Homo sapiens CACNG8, Voltage-dependent calcium channel gamma-8 subunit

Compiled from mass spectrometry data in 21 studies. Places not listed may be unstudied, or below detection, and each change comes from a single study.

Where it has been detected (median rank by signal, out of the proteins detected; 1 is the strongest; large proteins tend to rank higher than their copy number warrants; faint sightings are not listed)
CA1 region of hippocampus | no. 1300 of 5300 (1 study)
hippocampus | no. 1300 of 4200 (3 studies, 1100 to 2900)
entorhinal cortex | no. 2000 of 4800 (1 study)
prefrontal cortex | no. 2800 of 8500 (1 study)
temporal cortex | no. 2300 of 4800 (2 studies, 1700 to 3000)
perirhinal cortex | no. 2400 of 4900 (1 study)
cerebral cortex | no. 2400 of 4600 (4 studies, 1700 to 3400)
parietal cortex | no. 2200 of 3700 (1 study)
iPSC-derived cortical neurons | no. 2500 of 4600 (1 study)
premotor cortex | no. 2300 of 3700 (1 study)
cortical organoids | no. 3200 of 6100 (1 study)
SH-SY5Y cells | no. 4600 of 8700 (1 study)
white matter | no. 4100 of 6900 (1 study)
hippocampal graft (Homo sapiens with Mus musculus) | no. 4600 of 7600 (1 study)
KCNR cells | no. 4900 of 8700 (1 study)
MAST109 cells | no. 5400 of 8700 (1 study)
Mast97 cells | no. 5800 of 8700 (1 study)

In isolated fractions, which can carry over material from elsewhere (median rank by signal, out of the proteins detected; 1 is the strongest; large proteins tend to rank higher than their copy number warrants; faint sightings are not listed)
hippocampus, extracellular vesicles | no. 160 of 870 (1 study)

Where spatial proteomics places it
plasma membrane | iNeurons

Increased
cortical organoids (IDMA medium) vs undifferentiated iPSCs — 10-week cortical organoids differentiated from human induced pluripotent stem cells vs human induced pluripotent stem cells (UCLiOO017-A-1 line) — quantified only in IDMA organoid (n=3)
cortical organoids (BrainPhys medium) vs undifferentiated iPSCs — 10-week cortical organoids differentiated from human induced pluripotent stem cells vs human induced pluripotent stem cells (UCLiOO017-A-1 line) — quantified only in BrainPhys organoid (n=3)
day 14 of neuronal differentiation vs undifferentiated iPSCs — human KOLF2.1J iPSCs differentiated into neurons in culture — 2.4× (n=5)
day 21 of neuronal differentiation vs undifferentiated iPSCs — human KOLF2.1J iPSCs differentiated into neurons in culture — 6.2× (n=5)
day 28 of neuronal differentiation vs undifferentiated iPSCs — human KOLF2.1J iPSCs differentiated into neurons in culture — 7.2× (n=5)

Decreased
C9ORF72 frontotemporal dementia vs control — synaptosomes from postmortem human frontal cortex — 2.3× (n=10)
day 3 of neuronal differentiation vs undifferentiated iPSCs — human KOLF2.1J iPSCs differentiated into neurons in culture — 2.5× (n=5)
semantic dementia vs non-demented controls — laser-microdissected grey matter of temporal cortex from human post-mortem brain — 2.4× (n=22)
early-onset Alzheimer's disease vs age-matched cognitively unimpaired younger controls — post-mortem middle temporal lobe grey matter from human donors — 1.8× (n=11)

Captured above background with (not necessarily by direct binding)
surface-biotinylated capture vs control capture, hypoxia — streptavidin pull-downs from patient-derived glioblastoma culture U3017MG — quantified only in Surface hypoxia (n=3)
endocytosed biotinylated capture vs control capture, hypoxia — streptavidin pull-downs from patient-derived glioblastoma culture U3017MG — quantified only in Endocytosed hypoxia (n=3)